Title: Homo sapiens Photoreceptor-specific nuclear receptor (NR2E3) [Q9Y5X4]

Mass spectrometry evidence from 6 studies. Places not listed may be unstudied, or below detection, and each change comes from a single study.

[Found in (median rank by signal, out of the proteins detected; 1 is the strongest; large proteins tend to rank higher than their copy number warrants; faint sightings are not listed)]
- LNCaP cells | rank 3300 of 6300 (1 study)
- mesenchymal stem cells | rank 3700 of 7500 (1 study)
- THP-1 macrophages | rank 3600 of 5500 (1 study)
- Ewing sarcoma cells | rank 4900 of 7300 (1 study)

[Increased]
- human A375 melanoma cells | gemcitabine (20 nM, 24 h) vs untreated | 1.7× (n=3)

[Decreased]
- human induced pluripotent stem cells 201B7 vs human dermal fibroblasts HDF1388 in culture | iPSC 201B7 vs parental dermal fibroblasts | quantified only in Fibroblasts (n=3)